# ffh Signal recognition particle protein, Cupriavidus metallidurans [Q1LIR0]

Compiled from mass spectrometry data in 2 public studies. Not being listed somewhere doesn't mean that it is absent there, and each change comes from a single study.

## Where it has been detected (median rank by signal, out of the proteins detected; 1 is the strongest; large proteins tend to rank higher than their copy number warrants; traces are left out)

  cultured cells  #390 of 1900 (2 studies, 170 to 600)

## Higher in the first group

  copper ions (3 days) vs untreated — Cupriavidus metallidurans CH34 cells in mineral water — 2.6x (n=3)
  copper ions (4 days) vs untreated — Cupriavidus metallidurans CH34 cells in mineral water — 4.4x (n=3)